GSTF1, Probable glutathione S-transferase GSTF1, Oryza sativa

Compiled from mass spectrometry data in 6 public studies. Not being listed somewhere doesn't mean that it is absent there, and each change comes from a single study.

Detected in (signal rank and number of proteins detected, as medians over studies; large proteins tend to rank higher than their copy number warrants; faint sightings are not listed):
* anther  #1200 of 1700 (1 study)
* leaf  #2800 of 7500 (5 studies, 870 to 5000)
* seed  #2700 of 6000 (1 study)

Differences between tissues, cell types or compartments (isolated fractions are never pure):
* Oryza sativa; seed vs leaf: 1.9x higher (n=3)